## Ttc23l Tetratricopeptide repeat protein 23-like, Mus musculus [A6H6E9]

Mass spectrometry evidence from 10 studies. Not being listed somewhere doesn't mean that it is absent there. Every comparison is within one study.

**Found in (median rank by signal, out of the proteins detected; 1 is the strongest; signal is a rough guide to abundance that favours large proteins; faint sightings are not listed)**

- dorsal root ganglion: rank 2900 of 8800 (2 studies, 2600 to 3200)
- spinal cord stem cell cultures: rank 2700 of 7700 (1 study)
- heart: rank 3200 of 4900 (3 studies, 2000 to 3200)
- lung adenocarcinoma cells: rank 3900 of 5500 (1 study)
- sciatic nerve: rank 4500 of 7100 (2 studies, 4100 to 4800)

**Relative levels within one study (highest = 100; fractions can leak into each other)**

- dorsal root ganglion 100, paw skin 83, dorsal spinal cord 36, sciatic nerve 32

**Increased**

- spared nerve injury vs sham surgery, 14 days after [sciatic nerve of 4-week-old female mice]: 2-fold (n=5)

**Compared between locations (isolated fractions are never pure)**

- brain capillary fraction vs whole brain lysate [Mus musculus]: 3.3-fold lower (n=4)
- dorsal spinal cord vs dorsal root ganglia [Mus musculus]: 2.7-fold lower (n=6)